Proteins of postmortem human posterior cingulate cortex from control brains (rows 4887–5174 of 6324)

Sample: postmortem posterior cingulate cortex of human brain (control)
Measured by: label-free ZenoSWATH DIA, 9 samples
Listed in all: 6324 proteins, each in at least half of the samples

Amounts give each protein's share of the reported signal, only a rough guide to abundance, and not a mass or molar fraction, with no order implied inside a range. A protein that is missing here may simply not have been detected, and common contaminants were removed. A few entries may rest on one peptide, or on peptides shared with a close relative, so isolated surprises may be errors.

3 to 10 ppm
gene	description
ABHD17C	Alpha/beta hydrolase domain-containing protein 17C
ABHD5	1-acylglycerol-3-phosphate O-acyltransferase ABHD5
ABLIM3	Actin-binding LIM protein 3
ACY3	N-acyl-aromatic-L-amino acid amidohydrolase (carboxylate-forming)
ADCK5	Uncharacterized aarF domain-containing protein kinase 5
ADCY3	Adenylate cyclase type 3
ADRA2A	Alpha-2A adrenergic receptor
AGTRAP	Type-1 angiotensin II receptor-associated protein
ALG9	Alpha-1,2-mannosyltransferase ALG9
AMN1	Protein AMN1 homolog
ANKRD34A	Ankyrin repeat domain-containing protein 34A
ANKRD46	Ankyrin repeat domain-containing protein 46
ANO6	Anoctamin-6
AP4S1	AP-4 complex subunit sigma-1
APH1B	Gamma-secretase subunit APH-1B
ARAP1	Arf-GAP with Rho-GAP domain, ANK repeat and PH domain-containing protein 1
ARFGAP3	ADP-ribosylation factor GTPase-activating protein 3
ARHGAP17	Rho GTPase-activating protein 17
ARHGEF17	Rho guanine nucleotide exchange factor 17
ARHGEF4	Rho guanine nucleotide exchange factor 4
ARIH2	E3 ubiquitin-protein ligase ARIH2
ARMCX1	Armadillo repeat-containing X-linked protein 1
ASAP2	Arf-GAP with SH3 domain, ANK repeat and PH domain-containing protein 2
ASB1	Ankyrin repeat and SOCS box protein 1
ASCC1	Activating signal cointegrator 1 complex subunit 1
ASH2L	Set1/Ash2 histone methyltransferase complex subunit ASH2
ASTN2	Astrotactin-2
ATG4C	Cysteine protease ATG4C
ATP13A2	Polyamine-transporting ATPase 13A2
ATRX	Transcriptional regulator ATRX
BBS4	BBSome complex member BBS4
BEGAIN	Brain-enriched guanylate kinase-associated protein
BIRC6	Dual E2 ubiquitin-conjugating enzyme/E3 ubiquitin-protein ligase BIRC6
BORCS7	BLOC-1-related complex subunit 7
BST1	ADP-ribosyl cyclase/cyclic ADP-ribose hydrolase 2
C1orf198	Uncharacterized protein C1orf198
C2	Complement C2
CABLES2	CDK5 and ABL1 enzyme substrate 2
CACNB2	Voltage-dependent L-type calcium channel subunit beta-2
CASKIN2	Caskin-2
CAV2	Caveolin-2
CBLN4	Cerebellin-4
CDC34	Ubiquitin-conjugating enzyme E2 R1
CDC5L	Cell division cycle 5-like protein
CELF3	CUGBP Elav-like family member 3
CERT1	Ceramide transfer protein
CGNL1	Cingulin-like protein 1
CHIC2	Cysteine-rich hydrophobic domain-containing protein 2
CHKB	Choline/ethanolamine kinase
CHN2	Beta-chimaerin
CHUK	Inhibitor of nuclear factor kappa-B kinase subunit alpha
CLDN10	Claudin-10
CLNS1A	Methylosome subunit pICln
CNOT7	CCR4-NOT transcription complex subunit 7
CNST	Consortin
CNTN5	Contactin-5
COG2	Conserved oligomeric Golgi complex subunit 2
COL4A4	Collagen alpha-4(IV) chain
CPLX2	Complexin-2
CSPG4	Chondroitin sulfate proteoglycan 4
CSTF2	Cleavage stimulation factor subunit 2
CUL9	Cullin-9
DCK	Deoxycytidine kinase
DCUN1D3	DCN1-like protein 3
DCUN1D5	DCN1-like protein 5
DDR1	Epithelial discoidin domain-containing receptor 1
DDX18	ATP-dependent RNA helicase DDX18
DDX21	Nucleolar RNA helicase 2
DENND4C	DENN domain-containing protein 4C
DEPDC5	GATOR1 complex protein DEPDC5
DEPTOR	DEP domain-containing mTOR-interacting protein
DGKH	Diacylglycerol kinase eta
DIXDC1	Dixin
DNAJB12	DnaJ homolog subfamily B member 12
DOCK11	Dedicator of cytokinesis protein 11
DOLPP1	Dolichyldiphosphatase 1
EDC3	Enhancer of mRNA-decapping protein 3
EFHD1	EF-hand domain-containing protein D1
EFNB1	Ephrin-B1
ELAPOR1	Endosome/lysosome-associated apoptosis and autophagy regulator 1
ELP6	Elongator complex protein 6
ERAL1	GTPase Era, mitochondrial
EXOSC8	Exosome complex component RRP43
FAM117B	Protein FAM117B
FAM163B	Protein FAM163B
FANCG	Fanconi anemia group G protein
FARS2	Phenylalanine--tRNA ligase, mitochondrial
FBP1	Fructose-1,6-bisphosphatase 1
FBXO21	F-box only protein 21
FBXW11	F-box/WD repeat-containing protein 11
FBXW9	F-box/WD repeat-containing protein 9
FRS3	Fibroblast growth factor receptor substrate 3
GARNL3	GTPase-activating Rap/Ran-GAP domain-like protein 3
GCC2	GRIP and coiled-coil domain-containing protein 2
GGA2	ADP-ribosylation factor-binding protein GGA2
GIMAP1	GTPase IMAP family member 1
GJB6	Gap junction beta-6 protein
GLCCI1	Glucocorticoid-induced transcript 1 protein
GNAL	Guanine nucleotide-binding protein G(olf) subunit alpha
GOLM1	Golgi membrane protein 1
GPN1	GPN-loop GTPase 1
GRK3	G protein-coupled receptor kinase 3
HCLS1	Hematopoietic lineage cell-specific protein
HEATR5B	HEAT repeat-containing protein 5B
HEMK2	Methyltransferase HEMK2
HIF1AN	Hypoxia-inducible factor 1-alpha inhibitor
HLA-DRA	HLA class II histocompatibility antigen, DR alpha chain
HOGA1	4-hydroxy-2-oxoglutarate aldolase, mitochondrial
HOOK1	Protein Hook homolog 1
HSPB8	Heat shock protein beta-8
IGHV1-46	Immunoglobulin heavy variable 1-46
IGHV3-49	Immunoglobulin heavy variable 3-49
IL1RAPL1	Interleukin-1 receptor accessory protein-like 1
INPP5K	Inositol polyphosphate 5-phosphatase K
INPPL1	Phosphatidylinositol 3,4,5-trisphosphate 5-phosphatase 2
JAKMIP1	Janus kinase and microtubule-interacting protein 1
JAKMIP3	Janus kinase and microtubule-interacting protein 3
JMY	Junction-mediating and -regulatory protein
KCNAB1	Voltage-gated potassium channel subunit beta-1
KCNJ6	G protein-activated inward rectifier potassium channel 2
KCTD4	BTB/POZ domain-containing protein KCTD4
KIAA0930	Uncharacterized protein KIAA0930
KPNA5	Importin subunit alpha-6
LAMA1	Laminin subunit alpha-1
LARP4B	La-related protein 4B
LEMD3	Inner nuclear membrane protein Man1
LONRF2	LON peptidase N-terminal domain and RING finger protein 2
LPIN1	Phosphatidate phosphatase LPIN1
LRP4	Low-density lipoprotein receptor-related protein 4
LRRC4C	Leucine-rich repeat-containing protein 4C
LRRC8C	Volume-regulated anion channel subunit LRRC8C
LUC7L2	Putative RNA-binding protein Luc7-like 2
LUM	Lumican
LXN	Latexin
LYPLA2	Acyl-protein thioesterase 2
MAGED4	Melanoma-associated antigen D4
MAN2B2	Epididymis-specific alpha-mannosidase
MAP3K4	Mitogen-activated protein kinase kinase kinase 4
MAP7	Ensconsin
MAPK8	Mitogen-activated protein kinase 8
MBLAC1	Metallo-beta-lactamase domain-containing protein 1
MELTF	Melanotransferrin
METTL13	eEF1A lysine and N-terminal methyltransferase
MGMT	Methylated-DNA--protein-cysteine methyltransferase
MIF4GD	MIF4G domain-containing protein
MIGA1	Mitoguardin 1
MINDY2	Ubiquitin carboxyl-terminal hydrolase MINDY-2
MMGT1	ER membrane protein complex subunit 5
MOCS3	Adenylyltransferase and sulfurtransferase MOCS3
MRE11	Double-strand break repair protein MRE11
MRM3	rRNA methyltransferase 3, mitochondrial
MRPL22	Large ribosomal subunit protein uL22m
MRPL53	Large ribosomal subunit protein mL53
MRPS10	Small ribosomal subunit protein uS10m
MRPS11	Small ribosomal subunit protein uS11m
MTA1	Metastasis-associated protein MTA1
MTREX	Exosome RNA helicase MTR4
MUC5B	Mucin-5B
NAA20	N-alpha-acetyltransferase 20
NCOA5	Nuclear receptor coactivator 5
NEDD4	E3 ubiquitin-protein ligase NEDD4
NMD3	60S ribosomal export protein NMD3
NMNAT3	Nicotinamide/nicotinic acid mononucleotide adenylyltransferase 3
NPDC1	Neural proliferation differentiation and control protein 1
NSUN2	RNA cytosine C(5)-methyltransferase NSUN2
NSUN4	5-cytosine rRNA methyltransferase NSUN4
NUDT4	Diphosphoinositol polyphosphate phosphohydrolase 2
NUDT9	ADP-ribose pyrophosphatase, mitochondrial
NUP43	Nucleoporin Nup43
OS9	Protein OS-9
OXNAD1	Oxidoreductase NAD-binding domain-containing protein 1
PAK6	Serine/threonine-protein kinase PAK 6
PARP4	Protein mono-ADP-ribosyltransferase PARP4
PCDHGA5	Protocadherin gamma-A5
PDGFRB	Platelet-derived growth factor receptor beta
PDLIM1	PDZ and LIM domain protein 1
PDLIM4	PDZ and LIM domain protein 4
PEAK1	Inactive tyrosine-protein kinase PEAK1
PECR	Peroxisomal trans-2-enoyl-CoA reductase
PIN4	Peptidyl-prolyl cis-trans isomerase NIMA-interacting 4
PLCB4	1-phosphatidylinositol 4,5-bisphosphate phosphodiesterase beta-4
PLCH2	1-phosphatidylinositol 4,5-bisphosphate phosphodiesterase eta-2
PLD2	Phospholipase D2
PLEK	Pleckstrin
PLEKHF2	Pleckstrin homology domain-containing family F member 2
PLEKHG5	Pleckstrin homology domain-containing family G member 5
PLXDC2	Plexin domain-containing protein 2
POLDIP3	Polymerase delta-interacting protein 3
PPFIBP1	Liprin-beta-1
PPIP5K2	Inositol hexakisphosphate and diphosphoinositol-pentakisphosphate kinase 2
PRKACG	cAMP-dependent protein kinase catalytic subunit gamma
PSMB10	Proteasome subunit beta type-10
PSMB8	Proteasome subunit beta type-8
PSMG2	Proteasome assembly chaperone 2
PTGIS	Prostacyclin synthase
PTPRC	Receptor-type tyrosine-protein phosphatase C
PTS	6-pyruvoyl tetrahydrobiopterin synthase
PYCARD	Apoptosis-associated speck-like protein containing a CARD
QRICH1	Transcriptional regulator QRICH1
RAB11A	Ras-related protein Rab-11A
RAB27A	Ras-related protein Rab-27A
RAC3	Ras-related C3 botulinum toxin substrate 3
RASA3	Ras GTPase-activating protein 3
RETSAT	All-trans-retinol 13,14-reductase
REV1	DNA repair protein REV1
RFT1	Man(5)GlcNAc(2)-PP-dolichol translocation protein RFT1
RHBDL2	Rhomboid-related protein 2
RNF11	RING finger protein 11
RNF40	E3 ubiquitin-protein ligase BRE1B
RNPS1	RNA-binding protein with serine-rich domain 1
RPIA	Ribose-5-phosphate isomerase
RPL32	Large ribosomal subunit protein eL32
RPS25	Small ribosomal subunit protein eS25
RPS6KC1	Ribosomal protein S6 kinase delta-1
RXRB	Retinoic acid receptor RXR-beta
S100A11	Protein S100-A11
SARDH	Sarcosine dehydrogenase, mitochondrial
SDF2L1	Stromal cell-derived factor 2-like protein 1
SEC24A	Protein transport protein Sec24A
SEPSECS	O-phosphoseryl-tRNA(Sec) selenium transferase
SERGEF	Secretion-regulating guanine nucleotide exchange factor
SERPINH1	Serpin H1
SF3B4	Splicing factor 3B subunit 4
SGCB	Beta-sarcoglycan
SGSH	N-sulphoglucosamine sulphohydrolase
SHC2	SHC-transforming protein 2
SHROOM2	Protein Shroom2
SLC25A19	Mitochondrial thiamine pyrophosphate carrier
SLC39A7	Zinc transporter SLC39A7
SLC4A3	Anion exchange protein 3
SLC6A12	Sodium- and chloride-dependent betaine transporter
SLC7A1	High affinity cationic amino acid transporter 1
SMAD1	Mothers against decapentaplegic homolog 1
SMG1	Serine/threonine-protein kinase SMG1
SMPD4	Sphingomyelin phosphodiesterase 4
SMUG1	Single-strand selective monofunctional uracil DNA glycosylase
SNAP29	Synaptosomal-associated protein 29
SNAP47	Synaptosomal-associated protein 47
SNRPD2	Small nuclear ribonucleoprotein Sm D2
SNX11	Sorting nexin-11
SNX24	Sorting nexin-24
SPTLC1	Serine palmitoyltransferase 1
SRPRA	Signal recognition particle receptor subunit alpha
SRRM1	Serine/arginine repetitive matrix protein 1
SSTR2	Somatostatin receptor type 2
ST8SIA3	Alpha-N-acetylneuraminate alpha-2,8-sialyltransferase ST8SIA3
STIM2	Stromal interaction molecule 2
STON2	Stonin-2
STX2	Syntaxin-2
SYNJ2	Synaptojanin-2
TAP2	Antigen peptide transporter 2
TATDN3	Deoxyribonuclease TATDN3
TBC1D10A	TBC1 domain family member 10A
TBR1	T-box brain protein 1
TCEA1	Transcription elongation factor A protein 1
TEX264	Testis-expressed protein 264
TGFB1I1	Transforming growth factor beta-1-induced transcript 1 protein
THEM4	Acyl-coenzyme A thioesterase THEM4
TMEFF1	Tomoregulin-1
TMEM120A	Transmembrane protein 120A
TMEM223	Transmembrane protein 223
TMEM63A	Mechanosensitive cation channel TMEM63A
TNFRSF21	Tumor necrosis factor receptor superfamily member 21
TRAF2	TNF receptor-associated factor 2
TTL	Tubulin--tyrosine ligase
TYK2	Non-receptor tyrosine-protein kinase TYK2
UBASH3A	Ubiquitin-associated and SH3 domain-containing protein A
UBE2A	Ubiquitin-conjugating enzyme E2 A
UBE2F	NEDD8-conjugating enzyme UBE2F
UNK	RING finger protein unkempt homolog
USP30	Ubiquitin carboxyl-terminal hydrolase 30
USP39	Ubiquitin carboxyl-terminal hydrolase 39
USP54	Ubiquitin carboxyl-terminal hydrolase 54
VASN	Vasorin
VPS9D1	VPS9 domain-containing protein 1
WASH3P/WASH2P	Putative WAS protein family homolog 3
WDR24	GATOR2 complex protein WDR24
WDTC1	WD and tetratricopeptide repeats protein 1
WSB2	WD repeat and SOCS box-containing protein 2
WWC1	Protein KIBRA
WWOX	WW domain-containing oxidoreductase
XRN2	5'-3' exoribonuclease 2
YLPM1	YLP motif-containing protein 1
ZC2HC1A	Zinc finger C2HC domain-containing protein 1A
ZDHHC14	Palmitoyltransferase ZDHHC14
ZNF638	Zinc finger protein 638
ZNFX1	NFX1-type zinc finger-containing protein 1
ZNG1A	Zinc-regulated GTPase metalloprotein activator 1A